# BLVRB (Biliverdin reductase B), Felis catus

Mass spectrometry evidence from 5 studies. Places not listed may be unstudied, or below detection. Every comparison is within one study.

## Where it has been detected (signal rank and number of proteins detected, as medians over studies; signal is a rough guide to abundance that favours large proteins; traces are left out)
- blood  #14 of 55 (1 study)
- connective tissue  #140 of 1800 (1 study)
- adipose tissue  #110 of 350 (1 study)
- blood serum  #280 of 1600 (1 study)
- renal medulla  #370 of 2400 (1 study)
- skeletal muscle  #380 of 2100 (1 study)
- renal cortex  #600 of 2600 (1 study)
- brain  #590 of 1300 (1 study)